== C6SZI5 Pollen Ole e 1 allergen and extensin family protein, Glycine max ==

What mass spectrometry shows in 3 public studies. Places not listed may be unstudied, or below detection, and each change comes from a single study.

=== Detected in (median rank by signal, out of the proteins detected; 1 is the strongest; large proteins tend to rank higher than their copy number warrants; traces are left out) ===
alternative protein food	#1400 of 4300 (1 study)
seed	#1500 of 3500 (1 study)
leaf	#2800 of 7200 (1 study)